**Ddx27 (Probable ATP-dependent RNA helicase DDX27) in Mus musculus**

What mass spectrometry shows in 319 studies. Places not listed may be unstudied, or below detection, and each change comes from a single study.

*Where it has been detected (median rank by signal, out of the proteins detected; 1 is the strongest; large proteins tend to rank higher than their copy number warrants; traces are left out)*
MH22a cells; no. 180 of 6300 (1 study)
activated CD4+ T cells; no. 310 of 4600 (2 studies, 270 to 340)
LLC cells; no. 420 of 5500 (1 study)
lymph node T cells; no. 510 of 7000 (1 study)
ML-1 cells; no. 600 of 7000 (1 study)
CGR8 cells; no. 560 of 6000 (1 study)
B16-F10 cells; no. 670 of 7400 (1 study)
immortalized macrophages; no. 590 of 4900 (1 study)
gastruloids; no. 670 of 5000 (1 study)
primary myoblasts; no. 670 of 5000 (2 studies, 640 to 700)
muscle satellite cells; no. 540 of 2700 (1 study)
BMA3.1A7 cells; no. 780 of 5500 (1 study)
Th17 cells; no. 710 of 4600 (2 studies, 360 to 1100)
J774A.1 cells; no. 810 of 5900 (1 study)
colon epithelium (Mus musculus with Citrobacter rodentium); no. 840 of 6300 (1 study)
spermatogonia; no. 830 of 5900 (2 studies, 390 to 1300)
embryonic stem cells; no. 780 of 4900 (26 studies, middle half 660 to 1000)
embryo; no. 840 of 5700 (1 study)
activated B cells; no. 1000 of 7800 (2 studies, 710 to 1300)
pluripotent stem cells; no. 960 of 7000 (1 study)
lung adenocarcinoma cells; no. 860 of 5500 (1 study)
blood progenitor cells; no. 1100 of 8300 (1 study)
T-cell blasts; no. 760 of 4100 (1 study)
N9 microglia; no. 980 of 6300 (1 study)
head; no. 940 of 5800 (1 study)
kidney medullary cells; no. 800 of 4200 (1 study)
somites; no. 1100 of 7500 (1 study)
Neuro-2a cells; no. 1100 of 6900 (3 studies, 710 to 1500)
BV-2 cells; no. 1000 of 6100 (4 studies, 960 to 2300)
CD8+ T cells; no. 1000 of 6500 (15 studies, middle half 760 to 1500)
Y1 cells; no. 760 of 3400 (1 study)
B cells; no. 1000 of 6000 (3 studies, 710 to 2000)
E0771 cells; no. 1000 of 6000 (1 study)
anterior presomitic mesoderm; no. 1200 of 7500 (1 study)
MEF cells; no. 960 of 5100 (1 study)
mIMCD-3 cells; no. 960 of 5100 (2 studies, 870 to 1100)
posterior presomitic mesoderm; no. 1200 of 7400 (1 study)
NSC-34 cells; no. 1100 of 6300 (1 study)
cytotoxic T cells; no. 1100 of 6600 (5 studies, 880 to 1300)
IMG microglial cells; no. 1300 of 7700 (2 studies, 960 to 1600)
LM3 cells; no. 1100 of 5800 (1 study)
preCFU-E bone marrow progenitors; no. 990 of 4400 (1 study)
Pfa1 cells; no. 1000 of 4100 (1 study)
Th2 cells; no. 1300 of 7200 (2 studies, 840 to 1800)
Ba/F3 cells; no. 1100 of 4900 (3 studies, 980 to 1100)
CLU177 cells; no. 1000 of 4100 (1 study)
hepatoma cells; no. 1500 of 8600 (1 study)
fibroblasts; no. 1300 of 6400 (2 studies)
T cells; no. 1400 of 6100 (3 studies, 1100 to 2000)
B16 cells; no. 1300 of 5600 (1 study)
spermatocytes; no. 1500 of 7000 (1 study)
naive CD8+ T cells; no. 1300 of 4700 (2 studies)
preMegE bone marrow progenitors; no. 1300 of 4200 (1 study)
RAW264.7 cells; no. 1400 of 5100 (4 studies, 1300 to 1500)
blastocyst; no. 1300 of 4300 (4 studies, 830 to 1700)
lung tumor-derived cells; no. 850 of 1800 (1 study)
pancreatic cancer organoids; no. 1500 of 5100 (1 study)
CD4+ T cells; no. 1700 of 7100 (7 studies, 890 to 2400)
immortalized bone marrow-derived macrophages; no. 1400 of 4800 (4 studies, 880 to 2600)
colon epithelial cells; no. 1700 of 6800 (3 studies, 1200 to 3200)
pre-B cells; no. 1200 of 3100 (1 study)
iKras PDAC cells; no. 1500 of 5100 (1 study)
lineage-negative bone marrow cells; no. 1400 of 4000 (1 study)
RIL-175 cells; no. 940 of 1900 (1 study)
NIH-3T3 cells; no. 1500 of 4900 (7 studies, 660 to 2000)
MutuDC cells; no. 1800 of 6400 (1 study)
spleen B cells; no. 1700 of 5900 (2 studies, 1500 to 2000)
C2C12 cells; no. 1800 of 6100 (2 studies, 1400 to 2100)
Hoxb8 progenitor cells; no. 1600 of 4800 (1 study)
NCU10K cells; no. 1400 of 3600 (1 study)
testis; no. 2200 of 8900 (2 studies, 2100 to 2200)
embryo head; no. 2000 of 7400 (1 study)
KP-1 cells; no. 1400 of 3600 (1 study)
C2C12 myotubes; no. 1700 of 5300 (2 studies, 450 to 3000)
embryonic fibroblasts; no. 1800 of 5900 (22 studies, middle half 990 to 2200)
neocortex; no. 1700 of 5100 (1 study)
naive CD4+ T cells; no. 1500 of 3800 (3 studies, 990 to 1600)
spinal cord macrophages; no. 2200 of 8400 (1 study)
intestinal crypts; no. 1500 of 3800 (2 studies, 890 to 2200)
Pfa1 embryonic fibroblasts; no. 1100 of 1900 (1 study)
tenocytes; no. 2000 of 6200 (1 study)
intestinal organoids; no. 1800 of 5300 (2 studies, 1800 to 1900)
small intestine epithelium; no. 1700 of 4200 (2 studies, 1200 to 2100)
CT26 cells; no. 1200 of 2100 (1 study)
colon (Mus musculus with Citrobacter rodentium); no. 1800 of 4700 (1 study)
hematopoietic progenitor cells; no. 2100 of 6600 (1 study)
induced regulatory T cells; no. 1600 of 3800 (1 study)
AML12 cells; no. 2000 of 5800 (2 studies)
activated splenocytes; no. 1900 of 5000 (1 study)
ovary; no. 2300 of 6900 (2 studies, 2200 to 2300)
neuroblastoma tumor; no. 2500 of 8200 (2 studies, 1500 to 3400)
small cell lung cancer cells; no. 2100 of 5700 (1 study)
muscle stem cells; no. 2300 of 6900 (1 study)
hepatocytes; no. 2400 of 7100 (2 studies, 2400 to 2500)
cortical astrocytes; no. 2400 of 6500 (1 study)
pancreas; no. 2600 of 7400 (2 studies, 1200 to 3900)
spinal cord neural stem cells; no. 2200 of 5400 (1 study)
peritoneal exudate cells; no. 2100 of 4700 (1 study)
lung fibroblasts; no. 2600 of 7100 (1 study)
spleen T cells; no. 1800 of 3300 (1 study)
gonadal white adipocytes; no. 2700 of 7600 (1 study)
retinal progenitor cells; no. 2100 of 4700 (1 study)
microglia; no. 2500 of 6600 (4 studies, 810 to 3600)
mammary tumor cells; no. 1700 of 2800 (2 studies, 1400 to 2000)
bEnd.3 cells; no. 2400 of 5600 (1 study)
MIN6 cells; no. 2900 of 8300 (1 study)
Hepa 1-6 cells; no. 2500 of 6100 (2 studies, 1900 to 3100)
intestinal epithelial cells; no. 2700 of 7300 (1 study)
natural killer cells; no. 2200 of 4600 (2 studies, 2000 to 2400)
late 2-cell embryo; no. 2300 of 5200 (2 studies, 1800 to 2900)
spinal cord stem cell cultures; no. 2300 of 4900 (1 study)
peritoneal mast cells; no. 2300 of 4700 (1 study)
AML cells; no. 2500 of 5600 (1 study)
jejunum; no. 2800 of 6700 (2 studies, 2400 to 3200)
thymus; no. 3000 of 7900 (2 studies, 2400 to 3600)
γδT17 cells; no. 2700 of 6100 (1 study)
blood myeloid cells; no. 2700 of 6000 (1 study)
spleen; no. 3000 of 7500 (9 studies, middle half 2100 to 3600)
bone marrow pro/pre-B cells; no. 2300 of 4200 (1 study)
marginal zone B cells; no. 2500 of 4900 (1 study)
splenic marginal zone B cells; no. 2500 of 4900 (1 study)
kidney glomerulus; no. 3400 of 8800 (1 study)
macrophages; no. 2700 of 5500 (2 studies, 2600 to 2700)
KPK cells; no. 2200 of 3700 (1 study)
cancer-associated fibroblasts; no. 2700 of 5500 (1 study)
GT1-7 cells; no. 2400 of 4200 (1 study)
bone marrow; no. 3200 of 7600 (2 studies)
kidney; no. 3400 of 8700 (2 studies, 2800 to 4100)
neural stem cells; no. 2400 of 4000 (3 studies, 1400 to 2600)
cardiac outflow tract; no. 3000 of 6200 (1 study)
colon; no. 3600 of 8800 (3 studies, 2600 to 4400)
cortical neurons; no. 2800 of 5500 (4 studies, 1800 to 3200)
intestine; no. 2600 of 4500 (1 study)
osteoclasts; no. 2300 of 3400 (1 study)
fetal liver HSPCs; no. 2400 of 3800 (1 study)
bone marrow-derived macrophages; no. 3100 of 6200 (7 studies, 1900 to 4100)
glomeruli; no. 3900 of 9700 (1 study)
round spermatids; no. 3300 of 7000 (1 study)
glomerulus; no. 3600 of 7400 (2 studies, 2900 to 4200)
lung tumor; no. 3000 of 5000 (2 studies, 2100 to 3800)
embryonic cerebral cortex; no. 3300 of 6200 (2 studies, 3100 to 3500)
pancreatic cancer cells; no. 3600 of 7100 (1 study)
ileum; no. 3400 of 6100 (1 study)
pericytes; no. 3100 of 5000 (1 study)
bone marrow monocytes; no. 2800 of 4100 (1 study)
peritoneal macrophages; no. 3700 of 6800 (1 study)
liver; no. 3700 of 6700 (20 studies, middle half 3000 to 4300)
mini-oocytes; no. 3600 of 6000 (1 study)
splenic red pulp macrophages; no. 3700 of 6400 (1 study)
brown adipose tissue; no. 4000 of 7000 (2 studies, 3300 to 4700)
retina; no. 4100 of 7300 (1 study)
pancreatic epithelial cells; no. 3600 of 5400 (1 study)
paw skin; no. 4100 of 6900 (2 studies)
forebrain; no. 4400 of 7600 (1 study)
mast cells; no. 4100 of 6600 (1 study)
preosteoclasts; no. 3800 of 5600 (1 study)
large intestine; no. 4400 of 7300 (1 study)
distal colon; no. 4000 of 6000 (1 study)
subcutaneous adipose tissue; no. 4900 of 8700 (1 study)
visceral adipose tissue; no. 4900 of 8700 (1 study)
brain; no. 5100 of 9400 (3 studies, 5000 to 6000)
proximal colon; no. 4100 of 5900 (1 study)
primary neurons; no. 5100 of 9200 (1 study)
femur; no. 4300 of 6200 (1 study)
stomach; no. 4800 of 7700 (2 studies, 4300 to 5300)
adipose tissue; no. 4400 of 6500 (1 study)
brain endothelial cells; no. 4700 of 7200 (1 study)
lung; no. 5200 of 8400 (5 studies, 3600 to 6000)
cultured microglia; no. 4800 of 7000 (1 study)
striatum; no. 5900 of 8800 (1 study)

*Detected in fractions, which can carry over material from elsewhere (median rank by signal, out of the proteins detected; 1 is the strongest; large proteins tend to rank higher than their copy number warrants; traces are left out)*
pluripotent stem cells, chromatin; no. 150 of 5600 (1 study)
embryonic stem cells, chromatin; no. 140 of 3400 (6 studies, 39 to 380)
embryonic stem cells, mitotic chromosomes; no. 160 of 3100 (1 study)
embryonic stem cells, nucleus; no. 250 of 4900 (2 studies, 86 to 410)
epiblast stem cells, chromatin; no. 250 of 4000 (1 study)
early differentiated embryonic stem cells, chromatin; no. 270 of 4200 (1 study)
C2C12 cells, nucleus; no. 350 of 5800 (1 study)
leptotene/zygotene spermatocytes, chromatin; no. 300 of 1700 (1 study)
forebrain excitatory neurons, nucleus; no. 440 of 2100 (1 study)
T-cell blasts, exosomes; no. 620 of 3500 (1 study)
stem cells, chromatin; no. 750 of 4600 (1 study)
T-cell blasts, T-cell immunological synaptosomes; no. 690 of 3300 (1 study)
mesothelial cells, membranes; no. 930 of 6000 (1 study)
liver, pericentric heterochromatin; no. 590 of 2100 (1 study)
iKras PDAC cells, RNA-bound proteins (OOPS interface); no. 620 of 2200 (1 study)
hepatic stellate cells, membranes; no. 820 of 3900 (1 study)
brown adipose tissue, mitochondria; no. 1200 of 4300 (1 study)
small intestinal epithelial cells, membranes; no. 1600 of 6400 (1 study)
bone marrow, membranes; no. 2600 of 8900 (1 study)

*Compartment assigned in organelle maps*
nucleus; RAW264.7 cells
nucleus, non-chromatin; E14TG2a cells

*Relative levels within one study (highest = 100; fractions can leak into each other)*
blastocyst 100, morula 61, 8-cell embryo 49, 4-cell embryo 23, down to late 2-cell embryo 14
BV-2 cells 100, microglia 39, cultured microglia 12
fractions of neural stem cells: nucleus 100, whole 40, cytosol 33

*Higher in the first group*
mouse oocytes and preimplantation embryos | 8-cell embryo vs 4-cell embryo | 2.2-fold (n=3)
primary B cells from mouse lymph nodes, activated in culture | LPS + IL-4 stimulation vs naive | 3.4-fold (n=3)
primary B cells from mouse lymph nodes | activated vs naive | 3.9-fold (n=3)
CD19+ B cells sorted from lymph nodes of adult C57BL/6 mice | LPS and IL-4 (24 h) vs naive | 3.1-fold (n=3)
B cells purified from lymph nodes of adult C57BL/6 mice | anti-CD40 (40 h) vs naive | 1.6-fold (n=3)
B cells purified from lymph nodes of adult C57BL/6 mice | anti-CD40 + IL-4 (40 h) vs naive | 2.3-fold (n=3)
B cells purified from lymph nodes of adult C57BL/6 mice | anti-IgM (40 h) vs naive | 3.1-fold (n=3)
B cells purified from lymph nodes of adult C57BL/6 mice | anti-IgM + anti-CD40 (40 h) vs naive | 3.5-fold (n=3); this study has 2 more such comparisons
blastocysts from C57BL/6J female x PWK/PhJ male mice, cultured in vitro from 8-cell embryos vs full-grown oocytes of C57BL/6J female mice | blastocyst vs full-grown oocyte | quantified only in Blastocyst (n=2)
Ly6C-high CD11b-low monocytes (homeostatic osteoclast precursors) sorted from bone marrow of mice | chronic inflammation vs control, in CD11b-low precursors | 1.5-fold (n=4)
sorted CD45-intermediate B220-intermediate IgM-negative pro- and pre-B cell precursors from bone marrow of mice | leukemia with heterozygous mutant IL7R vs control pro/pre-B cells | 1.7-fold (n=3)
sorted CD45-intermediate B220-intermediate IgM-negative pro- and pre-B cell precursors from bone marrow of mice | leukemia with homozygous mutant IL7R vs control pro/pre-B cells | 2-fold (n=3)
primary CD4+ T cells from mice transduced with an empty vector | CD3/CD28 activation for 24 h vs non-stimulated, empty vector | 1.8-fold (n=4)
primary CD4+ T cells from mice transduced with an empty vector | CD3/CD28 activation for 48 h vs non-stimulated, empty vector | 1.8-fold (n=4)
activated CD8+ T cells from mice | NAE1 knockout vs wild type | 1.7-fold (n=4)
CD8+ T cells from wild-type mice | CD3/CD28 stimulation for 48 h vs not stimulated, Foxk1 knockout | 2.4-fold (n=4)
EpCAM+ colonic epithelial cells sorted from distal colon of C57BL/6 mice | wild-type C. rodentium-attached cells (6 dpi) vs uninfected | 1.6-fold (n=3)
EpCAM+ colonic epithelial cells sorted from distal colon of C57BL/6 mice | CRM12 C. rodentium-attached cells (6 dpi) vs uninfected | 1.8-fold (n=3)
cultured mouse cells with mutant ZNG1 vs cultured mouse cells with wild-type ZNG1 | ZNG1 mutant vs wild type, both with Beng50 | 1.6-fold (n=4)
mouse embryonic fibroblasts and early iPSC colonies during reprogramming with Yamanaka factors | CYLD-deficient vs wild-type, day 3 of reprogramming | 1.5-fold (n=3)
mouse embryonic fibroblasts and early iPSC colonies during reprogramming with Yamanaka factors | CYLD-deficient vs wild-type, day 4 of reprogramming | 1.8-fold (n=3)
mouse embryonic fibroblasts and early iPSC colonies during reprogramming with Yamanaka factors | day 3 vs day 0 of reprogramming, wild-type | 1.6-fold (n=3)
mouse embryonic fibroblasts and early iPSC colonies during reprogramming with Yamanaka factors | day 3 vs day 0 of reprogramming, CYLD-deficient | 1.6-fold (n=3)
RNA-crosslinked protein interface fraction (OOPS) of mouse iKras pancreatic ductal adenocarcinoma cells | Kras G12D induction (doxycycline 24 h) vs uninduced | 1.5-fold (n=6)
organic phase (non-RNA-bound) protein fraction (OOPS) of mouse iKras pancreatic ductal adenocarcinoma cells | Kras G12D induction (doxycycline 24 h) vs uninduced | 1.5-fold (n=8)
intestinal epithelial cells isolated from the colon of mice | wild-type Citrobacter rodentium infection vs uninfected | 2.1-fold (n=2)
Slc33a1 knockout KPK mouse lung cancer cells | Slc33a1 knockout with empty vector vs Slc33a1 cDNA add-back | 1.4-fold (n=3)
liver of mice | liver-specific Lonp1 knockout vs wild type | 2.1-fold (n=3)
liver of mice | partial hepatectomy vs control | 2.2-fold (n=7)
oocyte-like cells (mini-oocytes) induced in culture from mouse embryonic stem cells vs fully grown oocytes collected from ovaries of mice | 4F mini-oocytes (day 21) vs in vivo fully grown oocytes | 11-fold (n=3)
oocyte-like cells (mini-oocytes) induced in culture from mouse embryonic stem cells vs fully grown oocytes collected from ovaries of mice | 8F mini-oocytes (day 21) vs in vivo fully grown oocytes | 11-fold (n=3)
naive CD4+ T cells purified from spleens of mice | 24 h activation with anti-CD3/CD28 vs resting, young mice | 6.3-fold (n=3)
sorted male germ cells from mouse testis | round spermatids vs late diplotene spermatocytes | 1.6-fold (n=3)

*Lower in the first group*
splenic follicular B cells from mice, sorted and activated in culture with anti-IgM and IL-4 for 24 h | Myc knockout vs control | 1.8-fold (n=3)
mouse Ba/F3 cells expressing FLT3-ITD with the insertion in the juxtamembrane domain | quizartinib (24 h) vs untreated | 1.5-fold (n=4)
subcellular fractions of mouse Ba/F3 cells expressing FLT3-ITD in the juxtamembrane domain | midostaurin (100 nM, 24 h) vs untreated | 2.9-fold (n=4)
EpCAM+ colonic epithelial cells sorted from distal colon of C57BL/6 mice | C. rodentium-attached vs non-attached cells, wild-type infection at 6 dpi | 2.3-fold (n=3)
EpCAM+ colonic epithelial cells sorted from distal colon of C57BL/6 mice | C. rodentium-attached vs non-attached cells, CRM12 infection at 6 dpi | 1.7-fold (n=3)
cultured dorsal root ganglion explants of adult wild-type mice | oxaliplatin (50 uM, 48 h) vs vehicle | 2.2-fold (n=4)
cultured dorsal root ganglion explants of adult wild-type mice | oxaliplatin (25 uM, 48 h) vs vehicle | 1.9-fold (n=4)
chromatin purified by SPACE from 46C mouse embryonic stem cells | 2i + LIF medium vs serum + LIF medium | 1.8-fold (n=2)
neutrophils differentiated from mouse Hoxb8 cells for 4 days vs mouse Hoxb8 cell-derived progenitors, before differentiation | day 4 neutrophils vs day 0 progenitors, control cells | 30-fold (n=3)
mini-gut organoids grown from mouse Lgr5+ intestinal stem cells in Matrigel | differentiated enterocyte-like state (Wnt inhibition with IWP-2) vs crypt-like state (Wnt stimulation with CHIR99021) | 3.9-fold (n=3)
mini-gut organoids grown in Matrigel from mouse Lgr5+ intestinal stem cells | differentiated (Wnt inhibition, IWP-2) vs crypt-like (Wnt stimulation, CHIR99021) | 4-fold (n=3)
mouse lung tumor-derived cells expressing Eml4-Alk variant 3 | lorlatinib vs DMSO | 2-fold (n=4)
mouse macrophages in culture | Neisseria OMVs (50 µg/mL, 24 h) vs PBS | 1.8-fold (n=3)
macrophages differentiated in culture from mouse Hoxb8 progenitors with M-CSF | LPS (100 ng/ml, 24 h) vs untrained | 1.6-fold (n=4)
macrophages differentiated in culture from mouse Hoxb8 progenitors with M-CSF | poly(I:C) (10 µg/ml, 24 h) vs untrained | 2.3-fold (n=4)
mouse MH22a hepatoma cells | tirapazamine-resistant subline (kept in 5 µM tirapazamine) vs parental line | 1.4-fold (n=3)
neocortex lysate of CD-1 mice | E15.5 vs E14 | 1.8-fold (n=3)
mouse NIH-3T3 fibroblasts | valinomycin vs vehicle | 1.7-fold (n=3)
oocytes isolated from mouse ovaries | postnatal day 15 vs day 10 | 2.4-fold (n=6)
primary myoblasts isolated from mouse gastrocnemius muscle and expanded in culture | ERK inhibitor (24 h) vs DMSO | 1.8-fold (n=3)
sorted male germ cells from mouse testis | early pachytene vs zygotene spermatocytes | 1.5-fold (n=3)

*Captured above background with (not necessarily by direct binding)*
streptavidin pull-downs of BirA*-fusion proximity labeling in mouse embryonic fibroblasts (MEFs) | BirA*-Roquin-1 pull-down vs BirA* alone | 11-fold (n=4)
mitotic lysate pellet of metaphase-arrested mouse E14Tg2a embryonic stem cells | flow-sorted mitotic chromosomes vs mitotic lysate pellet | 4.2-fold (n=3)
EU-RNA click-chemistry pull-downs from mouse embryonic stem cells | EU-labelled vs no-EU control, 0 h of NANOG degradation | 8.5-fold (n=3)
EU-RNA click-chemistry pull-downs from mouse embryonic stem cells | EU-labelled vs no-EU control, 2 h of NANOG degradation | 5.7-fold (n=3)
EU-RNA click-chemistry pull-downs from mouse embryonic stem cells | EU-labelled vs no-EU control, 6 h of NANOG degradation | 3.9-fold (n=3)
phagosome lumen proximity-labeling pull-downs from immortalized mouse bone marrow-derived macrophages | HRP-coated E. coli phagosome labeling vs unlabeled E. coli control | 2.2-fold (n=3)
anti-EED pull-downs from mouse trophoblast stem cells | EED pull-down from wild-type vs Eed knockout cells | 6.5-fold (n=3)

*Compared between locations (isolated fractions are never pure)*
Mus musculus bone marrow monocytes | CD11b-high vs CD11b-low precursors, both from control mice | 2.4-fold lower (n=4)
Mus musculus | brain capillary fraction vs whole brain lysate | 3.2-fold higher (n=4)
Mus musculus | villi vs crypts, both pair-fed | 1.9-fold lower (n=7)
Mus musculus | liver vs brain | 1.7-fold higher (n=2)
mouse neural stem cells | nucleus vs whole cell input | 2.3-fold higher (n=4)
mouse neural stem cells | nucleus vs cytosol | 2.6-fold higher (n=4)
Mus musculus | pDC vs cDC2 | 1.7-fold lower (n=4)
Mus musculus T-cell blasts | exosomes vs parental cell lysate | 2.5-fold lower (n=3)
Mus musculus T-cell blasts | exosomes vs parental cell lysate | 1.7-fold higher (n=3)

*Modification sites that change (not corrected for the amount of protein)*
S133 phosphorylation (Q921N6): mouse Ba/F3 pro-B cells expressing JAK2 | JAK2 V617F vs wild-type JAK2, both untreated | 1.8-fold lower (n=4)
S133 phosphorylation (Q921N6): mouse Ba/F3 pro-B cells expressing JAK2 | EPO vs untreated, wild-type JAK2 | 1.8-fold lower (n=4)
S133 phosphorylation (Q921N6): mouse Ba/F3 pro-B cells expressing JAK2 V617F | MEK inhibitor vs DMSO | 1.6-fold higher (n=4)
S133 phosphorylation (Q921N6): mouse Ba/F3 pro-B cells expressing JAK2 V617F | Ybx1 shRNA knockdown vs non-targeting shRNA | 2.4-fold lower (n=4)
S23 phosphorylation (Q921N6): mouse Ba/F3 pro-B cells expressing JAK2 | JAK2 V617F vs wild-type JAK2, both untreated | 44-fold higher (n=4)
S23 phosphorylation (Q921N6): mouse Ba/F3 pro-B cells expressing JAK2 | ruxolitinib and EPO vs EPO alone, wild-type JAK2 | 50-fold higher (n=4)
S25 phosphorylation (Q921N6): mouse Ba/F3 pro-B cells expressing JAK2 | JAK2 V617F vs wild-type JAK2, both untreated | 34-fold higher (n=4)
S25 phosphorylation (Q921N6): mouse Ba/F3 pro-B cells expressing JAK2 | ruxolitinib and EPO vs EPO alone, wild-type JAK2 | 35-fold higher (n=4)
T720 phosphorylation (Q921N6): Erk1-knockout, Erk2-null mouse embryonic stem cells expressing analogue-sensitive Erk2 Q103A and inducible cRAF-ErT2 | 4OHT induction of cRAF-ErT2 (2 h) vs non-induced, both with DMSO | 1.5-fold higher (n=3)